Title: Plasmodium falciparum U3 small nucleolar ribonucleoprotein protein IMP4, putative (PF3D7_0818800)

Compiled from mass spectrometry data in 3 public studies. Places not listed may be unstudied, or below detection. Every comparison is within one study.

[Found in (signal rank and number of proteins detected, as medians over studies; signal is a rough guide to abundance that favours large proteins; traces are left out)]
gametocytes	no. 880 of 4300 (1 study)
asexual blood stage (Plasmodium falciparum with Homo sapiens)	no. 1500 of 5900 (1 study)
cultured cells	no. 1600 of 3800 (2 studies, 1300 to 2000)

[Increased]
GID2 knockout vs wild type [Plasmodium falciparum parasites in cultured human red blood cells, whole cell lysate]: 1.7× (n=5)